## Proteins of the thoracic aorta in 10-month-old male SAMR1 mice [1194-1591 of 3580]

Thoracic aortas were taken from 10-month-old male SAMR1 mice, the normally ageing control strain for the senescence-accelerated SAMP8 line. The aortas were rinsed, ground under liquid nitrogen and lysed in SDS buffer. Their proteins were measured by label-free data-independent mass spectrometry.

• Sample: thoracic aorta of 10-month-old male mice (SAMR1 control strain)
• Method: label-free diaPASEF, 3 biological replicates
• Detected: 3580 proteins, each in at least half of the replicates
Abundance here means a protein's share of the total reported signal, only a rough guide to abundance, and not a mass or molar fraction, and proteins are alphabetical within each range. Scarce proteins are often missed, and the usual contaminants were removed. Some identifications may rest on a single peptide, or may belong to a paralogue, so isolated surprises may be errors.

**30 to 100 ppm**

| Symbol | Protein |
| --- | --- |
| Aars1 | Alanine--tRNA ligase, cytoplasmic |
| Abcb6 | ATP-binding cassette sub-family B member 6 |
| Acaa1a | 3-ketoacyl-CoA thiolase A, peroxisomal |
| Acad10 | Acyl-CoA dehydrogenase family member 10 |
| Acad8 | Isobutyryl-CoA dehydrogenase, mitochondrial |
| Acadsb | Short/branched chain specific acyl-CoA dehydrogenase, mitochondrial |
| Acot11 | Acyl-coenzyme A thioesterase 11 |
| Acot9 | Acyl-coenzyme A thioesterase 9, mitochondrial |
| Actl6a | Actin-like protein 6A |
| Adk | Adenosine kinase |
| Adprs | ADP-ribosylhydrolase ARH3 |
| Afm | Afamin |
| Alcam | CD166 antigen |
| Aldh1l1 | Cytosolic 10-formyltetrahydrofolate dehydrogenase |
| Aldh3a2 | Aldehyde dehydrogenase family 3 member A2 |
| Anp32b | Acidic leucine-rich nuclear phosphoprotein 32 family member B |
| Api5 | Apoptosis inhibitor 5 |
| Apip | Methylthioribulose-1-phosphate dehydratase |
| Apob | Apolipoprotein B-100 |
| Apod | Apolipoprotein D |
| Appl1 | DCC-interacting protein 13-alpha |
| Arf4 | ADP-ribosylation factor 4 |
| Arpc5l | Actin-related protein 2/3 complex subunit 5-like protein |
| Asl | Argininosuccinate lyase |
| Asrgl1 | Isoaspartyl peptidase/L-asparaginase |
| Atp13a1 | Endoplasmic reticulum transmembrane helix translocase |
| Atp6v0d1 | V-type proton ATPase subunit d 1 |
| Atp6v1a | V-type proton ATPase catalytic subunit A |
| Atp6v1b2 | V-type proton ATPase subunit B, brain isoform |
| Auh | Methylglutaconyl-CoA hydratase, mitochondrial |
| Azgp1 | Zinc-alpha-2-glycoprotein |
| Bcat2 | Branched-chain-amino-acid aminotransferase, mitochondrial |
| Bles03 | UPF0696 protein C11orf68 homolog |
| Cdipt | CDP-diacylglycerol--inositol 3-phosphatidyltransferase |
| Chmp1a | Charged multivesicular body protein 1a |
| Chmp4b | Charged multivesicular body protein 4b |
| Chpt1 | Cholinephosphotransferase 1 |
| Ckmt2 | Creatine kinase S-type, mitochondrial |
| Clns1a | Methylosome subunit pICln |
| Cnpy2 | Protein canopy homolog 2 |
| Col3a1 | Collagen alpha-1(III) chain |
| Colec12 | Collectin-12 |
| Cope | Coatomer subunit epsilon |
| Cops3 | COP9 signalosome complex subunit 3 |
| Cops4 | COP9 signalosome complex subunit 4 |
| Cpne1 | Copine-1 |
| Cpq | Carboxypeptidase Q |
| Cps1 | Carbamoyl-phosphate synthase [ammonia], mitochondrial |
| Cryz | Quinone oxidoreductase |
| Csad | Cysteine sulfinic acid decarboxylase |
| Csde1 | Cold shock domain-containing protein E1 |
| Cse1l | Exportin-2 |
| Ctsz | Cathepsin Z |
| Cyb5b | Cytochrome b5 type B |
| Cyfip1 | Cytoplasmic FMR1-interacting protein 1 |
| Ddb1 | DNA damage-binding protein 1 |
| Ddi2 | Protein DDI1 homolog 2 |
| Ddx5 | Probable ATP-dependent RNA helicase DDX5 |
| Dguok | Deoxyguanosine kinase, mitochondrial |
| Dhrs11 | Dehydrogenase/reductase SDR family member 11 |
| Dhx15 | ATP-dependent RNA helicase DHX15 |
| Dnaja2 | DnaJ homolog subfamily A member 2 |
| Dnajc3 | DnaJ homolog subfamily C member 3 |
| Dnm1l | Dynamin-1-like protein |
| Dnpep | Aspartyl aminopeptidase |
| Dpp3 | Dipeptidyl peptidase 3 |
| Dync1i2 | Cytoplasmic dynein 1 intermediate chain 2 |
| Echdc3 | Enoyl-CoA hydratase domain-containing protein 3, mitochondrial |
| Eci2 | Enoyl-CoA delta isomerase 2 |
| Egfr | Epidermal growth factor receptor |
| Eif1/Eif1b | Eukaryotic translation initiation factor 1 |
| Eif2b5 | Translation initiation factor eIF2B subunit epsilon |
| Eif3f | Eukaryotic translation initiation factor 3 subunit F |
| Eif3i | Eukaryotic translation initiation factor 3 subunit I |
| Eif4h | Eukaryotic translation initiation factor 4H |
| Eif5 | Eukaryotic translation initiation factor 5 |
| Eif6 | Eukaryotic translation initiation factor 6 |
| Elob | Elongin-B |
| Eloc | Elongin-C |
| Emp3 | Epithelial membrane protein 3 |
| Endod1 | Endonuclease domain-containing 1 protein |
| Enpp3 | Ectonucleotide pyrophosphatase/phosphodiesterase family member 3 |
| Epdr1 | Mammalian ependymin-related protein 1 |
| Ephx2 | Bifunctional epoxide hydrolase 2 |
| Epn2 | Epsin-2 |
| Erlin2 | Erlin-2 |
| Ewsr1 | RNA-binding protein EWS |
| F10 | Coagulation factor X |
| Fah | Fumarylacetoacetase |
| Fahd2a | Oxaloacetate tautomerase Fahd2a, mitochondrial |
| Farsb | Phenylalanine--tRNA ligase beta subunit |
| Fcgrt | IgG receptor FcRn large subunit p51 |
| Fdx1 | Adrenodoxin, mitochondrial |
| Filip1l | Filamin A-interacting protein 1-like |
| Fis1 | Mitochondrial fission 1 protein |
| Fkbp9 | Peptidyl-prolyl cis-trans isomerase FKBP9 |
| Flii | Protein flightless-1 homolog |
| Fmo3 | Flavin-containing monooxygenase 3 |
| Fmr1 | Fragile X messenger ribonucleoprotein 1 |
| Gbp2 | Guanylate-binding protein 2 |
| Get3 | ATPase GET3 |
| Gls | Glutaminase kidney isoform, mitochondrial |
| Gmppb | Mannose-1-phosphate guanylyltransferase catalytic subunit beta |
| Gnb4 | Guanine nucleotide-binding protein subunit beta-4 |
| Gng5 | Guanine nucleotide-binding protein G(I)/G(S)/G(O) subunit gamma-5 |
| Gorasp2 | Golgi reassembly-stacking protein 2 |
| Gp5 | Platelet glycoprotein V |
| Gpd1l | Glycerol-3-phosphate dehydrogenase 1-like protein |
| Gps1 | COP9 signalosome complex subunit 1 |
| Gpx4 | Phospholipid hydroperoxide glutathione peroxidase GPX4 |
| Gspt1 | Eukaryotic peptide chain release factor GTP-binding subunit ERF3A |
| Gstk1 | Glutathione S-transferase kappa 1 |
| Gstm5 | Glutathione S-transferase Mu 5 |
| Gucy1a1 | Guanylate cyclase soluble subunit alpha-1 |
| Gucy1b1 | Guanylate cyclase soluble subunit beta-1 |
| Hdac1 | Histone deacetylase 1 |
| Hdgfl2 | Hepatoma-derived growth factor-related protein 2 |
| Hint2 | Adenosine 5'-monophosphoramidase HINT2 |
| Hk2 | Hexokinase-2 |
| Hmga1 | High mobility group protein HMG-I/HMG-Y |
| Hnrnpf | Heterogeneous nuclear ribonucleoprotein F |
| Hnrnpul2 | Heterogeneous nuclear ribonucleoprotein U-like protein 2 |
| Hook3 | Protein Hook homolog 3 |
| Hpcal1 | Hippocalcin-like protein 1 |
| Hsd17b8 | (3R)-3-hydroxyacyl-CoA dehydrogenase |
| Iars1 | Isoleucine--tRNA ligase, cytoplasmic |
| Iars2 | Isoleucine--tRNA ligase, mitochondrial |
| Ifitm2 | Interferon-induced transmembrane protein 2 |
| Igbp1 | Immunoglobulin-binding protein 1 |
| Igkv12-41 | Immunoglobulin kappa chain variable 12-41 |
| Inhca | Inhibitor of carbonic anhydrase |
| Ipo5 | Importin-5 |
| Isg15 | Ubiquitin-like protein ISG15 |
| Islr | Immunoglobulin superfamily containing leucine-rich repeat protein |
| Ist1 | IST1 homolog |
| Itga3 | Integrin alpha-3 |
| Itga5 | Integrin alpha-5 |
| Itih1 | Inter-alpha-trypsin inhibitor heavy chain H1 |
| Itpr1 | Inositol 1,4,5-trisphosphate-gated calcium channel ITPR1 |
| Khdrbs1 | KH domain-containing, RNA-binding, signal transduction-associated protein 1 |
| Klk1b27 | Kallikrein 1-related peptidase b27 |
| Kyat3 | Kynurenine--oxoglutarate transaminase 3 |
| Letm1 | Mitochondrial proton/calcium exchanger protein |
| Limch1 | LIM and calponin homology domains-containing protein 1 |
| Lman1 | Protein ERGIC-53 |
| Lonp1 | Lon protease homolog, mitochondrial |
| Lrpap1 | Alpha-2-macroglobulin receptor-associated protein |
| Lxn | Latexin |
| Lzic | Protein LZIC |
| Marcks | Myristoylated alanine-rich C-kinase substrate |
| Masp2 | Mannan-binding lectin serine protease 2 |
| Mat2a | S-adenosylmethionine synthase isoform type-2 |
| Mbp | Myelin basic protein |
| Mccc1 | Methylcrotonoyl-CoA carboxylase subunit alpha, mitochondrial |
| Mcts1 | Malignant T-cell-amplified sequence 1 |
| Mdp1 | Magnesium-dependent phosphatase 1 |
| Mesd | LRP chaperone MESD |
| Mgll | Monoglyceride lipase |
| Mlec | Malectin |
| Mob4 | MOB-like protein phocein |
| Mogs | Mannosyl-oligosaccharide glucosidase |
| Mpc1 | Mitochondrial pyruvate carrier 1 |
| Mpc2 | Mitochondrial pyruvate carrier 2 |
| Mrpl46 | Large ribosomal subunit protein mL46 |
| Mtdh | Protein LYRIC |
| Myl3 | Myosin light chain 3 |
| Ncald | Neurocalcin-delta |
| Ndufa1 | NADH dehydrogenase [ubiquinone] 1 alpha subcomplex subunit 1 |
| Ndufa5 | NADH dehydrogenase [ubiquinone] 1 alpha subcomplex subunit 5 |
| Ndufa6 | NADH dehydrogenase [ubiquinone] 1 alpha subcomplex subunit 6 |
| Ndufb6 | NADH dehydrogenase [ubiquinone] 1 beta subcomplex subunit 6 |
| Ndufb7 | NADH dehydrogenase [ubiquinone] 1 beta subcomplex subunit 7 |
| Ndufs5 | NADH dehydrogenase [ubiquinone] iron-sulfur protein 5 |
| Nek7 | Serine/threonine-protein kinase Nek7 |
| Nfib | Nuclear factor 1 B-type |
| Niban2 | Protein Niban 2 |
| Nomo1 | BOS complex subunit NOMO1 |
| Nt5c | 5'(3')-deoxyribonucleotidase, cytosolic type |
| Ociad1 | OCIA domain-containing protein 1 |
| Oplah | 5-oxoprolinase |
| Ostf1 | Osteoclast-stimulating factor 1 |
| Otub1 | Ubiquitin thioesterase OTUB1 |
| Oxsr1 | Serine/threonine-protein kinase OSR1 |
| P01630 | Ig kappa chain V-II region 7S34.1 |
| P01636 | Ig kappa chain V-V region MOPC 149 |
| P01660 | Ig kappa chain V-III region PC 3741/TEPC 111 |
| P01674 | Ig kappa chain V-III region PC 2154 |
| P01723 | Ig lambda-1 chain V region |
| P18528 | Ig heavy chain V region 6.96 |
| Pafah1b2 | Platelet-activating factor acetylhydrolase IB subunit alpha2 |
| Palm | Paralemmin-1 |
| Pcyox1 | Prenylcysteine oxidase 1 |
| Pcyt2 | Ethanolamine-phosphate cytidylyltransferase |
| Pdcd10 | Programmed cell death protein 10 |
| Pdcd6 | Programmed cell death protein 6 |
| Pdgfrb | Platelet-derived growth factor receptor beta |
| Pdia5 | Protein disulfide-isomerase A5 |
| Pdk2 | [Pyruvate dehydrogenase (acetyl-transferring)] kinase isozyme 2, mitochondrial |
| Pfdn1 | Prefoldin subunit 1 |
| Pgm2 | Phosphopentomutase |
| Pi15 | Peptidase inhibitor 15 |
| Picalm | Phosphatidylinositol-binding clathrin assembly protein |
| Pir | Pirin |
| Plxdc2 | Plexin domain-containing protein 2 |
| Pnpo | Pyridoxine-5'-phosphate oxidase |
| Ppic | Peptidyl-prolyl cis-trans isomerase C |
| Ppid | Peptidyl-prolyl cis-trans isomerase D |
| Ppp1r12c | Protein phosphatase 1 regulatory subunit 12C |
| Ppp2r2a | Serine/threonine-protein phosphatase 2A 55 kDa regulatory subunit B alpha isoform |
| Praf2 | PRA1 family protein 2 |
| Prep | Prolyl endopeptidase |
| Prkaa1 | 5'-AMP-activated protein kinase catalytic subunit alpha-1 |
| Prkaca | cAMP-dependent protein kinase catalytic subunit alpha |
| Prkar2b | cAMP-dependent protein kinase type II-beta regulatory subunit |
| Procr | Endothelial protein C receptor |
| Prph | Peripherin |
| Psmb3 | Proteasome subunit beta type-3 |
| Psmc4 | 26S proteasome regulatory subunit 6B |
| Psmc6 | 26S proteasome regulatory subunit 10B |
| Psmd1 | 26S proteasome non-ATPase regulatory subunit 1 |
| Psmd3 | 26S proteasome non-ATPase regulatory subunit 3 |
| Psmd8 | 26S proteasome non-ATPase regulatory subunit 8 |
| Psmd9 | 26S proteasome non-ATPase regulatory subunit 9 |
| Psme2 | Proteasome activator complex subunit 2 |
| Pura | Transcriptional activator protein Pur-alpha |
| Pxn | Paxillin |
| Pycr3 | Pyrroline-5-carboxylate reductase 3 |
| Pygl | Glycogen phosphorylase, liver form |
| Q8C3W1 | Uncharacterized protein C1orf198 homolog |
| Q91V76 | Ester hydrolase C11orf54 homolog |
| Rab5a | Ras-related protein Rab-5A |
| Rac1 | Ras-related C3 botulinum toxin substrate 1 |
| Ralb | Ras-related protein Ral-B |
| Rars1 | Arginine--tRNA ligase, cytoplasmic |
| Rbl2 | Retinoblastoma-like protein 2 |
| Rbmxl1 | RNA binding motif protein, X-linked-like-1 |
| Rcn2 | Reticulocalbin-2 |
| Rnpep | Aminopeptidase B |
| Rock2 | Rho-associated protein kinase 2 |
| Rpl14 | Large ribosomal subunit protein eL14 |
| Rpl17 | Large ribosomal subunit protein uL22 |
| Rpl23 | Large ribosomal subunit protein uL14 |
| Rpl3 | Large ribosomal subunit protein uL3 |
| Rps2 | Small ribosomal subunit protein uS5 |
| Rps23 | Small ribosomal subunit protein uS12 |
| Rps26 | Small ribosomal subunit protein eS26 |
| Rps4x | Small ribosomal subunit protein eS4 |
| Rps6ka3 | Ribosomal protein S6 kinase alpha-3 |
| Rtn3 | Reticulon-3 |
| Ruvbl1 | RuvB-like 1 |
| Ruvbl2 | RuvB-like 2 |
| Sacm1l | Phosphatidylinositol-3-phosphatase SAC1 |
| Samm50 | Sorting and assembly machinery component 50 homolog |
| Scrn1 | Secernin-1 |
| Scrn3 | Secernin-3 |
| Sdhc | Succinate dehydrogenase cytochrome b560 subunit, mitochondrial |
| Sec11a | Signal peptidase complex catalytic subunit SEC11A |
| Sec14l2 | SEC14-like protein 2 |
| Sec22b | Vesicle-trafficking protein SEC22b |
| Sec23a | Protein transport protein Sec23A |
| Sec31a | Protein transport protein Sec31A |
| Septin11 | Septin-11 |
| Serping1 | Plasma protease C1 inhibitor |
| Set | Protein SET |
| Sfrp1 | Secreted frizzled-related protein 1 |
| Sh3gl1 | Endophilin-A2 |
| Slc16a1 | Monocarboxylate transporter 1 |
| Slc2a4 | Solute carrier family 2, facilitated glucose transporter member 4 |
| Snrpe | Small nuclear ribonucleoprotein E |
| Snx18 | Sorting nexin-18 |
| Snx6 | Sorting nexin-6 |
| Srpx2 | Sushi repeat-containing protein SRPX2 |
| Srsf2 | Serine/arginine-rich splicing factor 2 |
| Srsf3 | Serine/arginine-rich splicing factor 3 |
| Ssr4 | Translocon-associated protein subunit delta |
| Stt3a | Dolichyl-diphosphooligosaccharide--protein glycosyltransferase subunit STT3A |
| Sub1 | Activated RNA polymerase II transcriptional coactivator p15 |
| Sumo2 | Small ubiquitin-related modifier 2 |
| Sypl1 | Synaptophysin-like protein 1 |
| Tars1 | Threonine--tRNA ligase 1, cytoplasmic |
| Tecr | Very-long-chain enoyl-CoA reductase |
| Thrsp | Thyroid hormone-inducible hepatic protein |
| Timm10 | Mitochondrial import inner membrane translocase subunit Tim10 |
| Timm13 | Mitochondrial import inner membrane translocase subunit Tim13 |
| Tma7 | Translation machinery-associated protein 7 |
| Tmed5 | Transmembrane emp24 domain-containing protein 5 |
| Tmem65 | Transmembrane protein 65 |
| Tmod3 | Tropomodulin-3 |
| Tmx1 | Thioredoxin-related transmembrane protein 1 |
| Tor1aip1 | Torsin-1A-interacting protein 1 |
| Tpp2 | Tripeptidyl-peptidase 2 |
| Trip10 | Cdc42-interacting protein 4 |
| Trip12 | E3 ubiquitin-protein ligase TRIP12 |
| Tspan9 | Tetraspanin-9 |
| Tst | Thiosulfate sulfurtransferase |
| Ttn | Titin |
| Tubb3 | Tubulin beta-3 chain |
| Txndc17 | Thioredoxin domain-containing protein 17 |
| Txnrd1 | Thioredoxin reductase 1, cytoplasmic |
| U2af2 | Splicing factor U2AF 65 kDa subunit |
| Ube2i | SUMO-conjugating enzyme UBC9 |
| Ubxn1 | UBX domain-containing protein 1 |
| Ufd1 | Ubiquitin recognition factor in ER-associated degradation protein 1 |
| Uqcr11 | Cytochrome b-c1 complex subunit 10 |
| Vamp8 | Vesicle-associated membrane protein 8 |
| Vma21 | Vacuolar ATPase assembly integral membrane protein Vma21 |
| Vps13c | Intermembrane lipid transfer protein VPS13C |
| Vps26a | Vacuolar protein sorting-associated protein 26A |
| Vps4b | Vacuolar protein sorting-associated protein 4B |
| Vwa1 | von Willebrand factor A domain-containing protein 1 |
| Vwa8 | von Willebrand factor A domain-containing protein 8 |
| Wars1 | Tryptophan--tRNA ligase, cytoplasmic |

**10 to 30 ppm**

| Symbol | Description |
| --- | --- |
| Acsf2 | Medium-chain acyl-CoA ligase ACSF2, mitochondrial |
| Akap12 | A-kinase anchor protein 12 |
| Arhgdib | Rho GDP-dissociation inhibitor 2 |
| Bphl | Serine hydrolase BPHL |
| C1qbp | Complement component 1 Q subcomponent-binding protein, mitochondrial |
| C8a | Complement component C8 alpha chain |
| Cbr3 | Carbonyl reductase [NADPH] 3 |
| Clint1 | Clathrin interactor 1 |
| Col5a2 | Collagen alpha-2(V) chain |
| Cox7a2l | Cytochrome c oxidase subunit 7A2-like, mitochondrial |
| Cst3 | Cystatin-C |
| Ctsh | Pro-cathepsin H |
| Dctn3 | Dynactin subunit 3 |
| Dnaja1 | DnaJ homolog subfamily A member 1 |
| Eif3l | Eukaryotic translation initiation factor 3 subunit L |
| Emc6 | ER membrane protein complex subunit 6 |
| Eng | Endoglin |
| Erh | Enhancer of rudimentary homolog |
| Fhl3 | Four and a half LIM domains protein 3 |
| Fkbp4 | Peptidyl-prolyl cis-trans isomerase FKBP4 |
| Fn3krp | Ketosamine-3-kinase |
| Galm | Galactose mutarotase |
| Gars1 | Glycine--tRNA ligase |
| Glg1 | Golgi apparatus protein 1 |
| Gna11 | Guanine nucleotide-binding protein subunit alpha-11 |
| Gnai1 | Guanine nucleotide-binding protein G(i) subunit alpha-1 |
| Gp1bb | Platelet glycoprotein Ib beta chain |
| Gpc4 | Glypican-4 |
| Grb2 | Growth factor receptor-bound protein 2 |
| Gsto1 | Glutathione S-transferase omega-1 |
| Gypa | Glycophorin-A |
| Hdhd3 | Haloacid dehalogenase-like hydrolase domain-containing protein 3 |
| Hebp1 | Heme-binding protein 1 |
| Hspa4l | Heat shock 70 kDa protein 4L |
| Hspb8 | Heat shock protein beta-8 |
| Impdh2 | Inosine-5'-monophosphate dehydrogenase 2 |
| Inpp5a | Inositol polyphosphate-5-phosphatase A |
| Itpa | Inosine triphosphate pyrophosphatase |
| Lars1 | Leucine--tRNA ligase, cytoplasmic |
| Lgals3 | Galectin-3 |
| Lims1 | LIM and senescent cell antigen-like-containing domain protein 1 |
| Map2k1 | Dual specificity mitogen-activated protein kinase kinase 1 |
| Mapre2 | Microtubule-associated protein RP/EB family member 2 |
| Mical2 | [F-actin]-monooxygenase MICAL2 |
| Mob1b/Mob1a | MOB kinase activator 1B |
| Mrpl12 | Large ribosomal subunit protein bL12m |
| Mxra8 | Matrix remodeling-associated protein 8 |
| Napg | Gamma-soluble NSF attachment protein |
| Naxd | ATP-dependent (S)-NAD(P)H-hydrate dehydratase |
| Ndufa9 | NADH dehydrogenase [ubiquinone] 1 alpha subcomplex subunit 9, mitochondrial |
| Ndufb9 | NADH dehydrogenase [ubiquinone] 1 beta subcomplex subunit 9 |
| Npr1 | Atrial natriuretic peptide receptor 1 |
| Pck1 | Phosphoenolpyruvate carboxykinase, cytosolic [GTP] |
| Pfkm | ATP-dependent 6-phosphofructokinase, muscle type |
| Phpt1 | 14 kDa phosphohistidine phosphatase |
| Pitpna | Phosphatidylinositol transfer protein alpha isoform |
| Pitrm1 | Presequence protease, mitochondrial |
| Plekho2 | Pleckstrin homology domain-containing family O member 2 |
| Ppm1a | Protein phosphatase 1A |
| Ppp3ca | Protein phosphatase 3 catalytic subunit alpha |
| Psap | Prosaposin |
| Psmd12 | 26S proteasome non-ATPase regulatory subunit 12 |
| Ptbp3 | Polypyrimidine tract-binding protein 3 |
| Ptges2 | Prostaglandin E synthase 2 |
| Rab10 | Ras-related protein Rab-10 |
| Rcn1 | Reticulocalbin-1 |
| Rpl28 | Large ribosomal subunit protein eL28 |
| Rpl35a | Large ribosomal subunit protein eL33 |
| Rpl5 | Large ribosomal subunit protein uL18 |
| Rraga | Ras-related GTP-binding protein A |
| Sars1 | Serine--tRNA ligase, cytoplasmic |
| Serpinb1a | Leukocyte elastase inhibitor A |
| Slc14a1 | Urea transporter 1 |
| Slc22a3 | Solute carrier family 22 member 3 |
| Slc25a22 | Mitochondrial glutamate carrier 1 |
| Slc43a1 | Large neutral amino acids transporter small subunit 3 |
| Snrpb2 | U2 small nuclear ribonucleoprotein B'' |
| Snx12 | Sorting nexin-12 |
| Srsf7 | Serine/arginine-rich splicing factor 7 |
| Stk26 | Serine/threonine-protein kinase 26 |
| Stum | Protein stum homolog |
| Tbcb | Tubulin-folding cofactor B |
| Tmx3 | Protein disulfide-isomerase TMX3 |
| Tom1l2 | TOM1-like protein 2 |
| Ube2o | (E3-independent) E2 ubiquitin-conjugating enzyme UBE2O |
| Ybx3 | Y-box-binding protein 3 |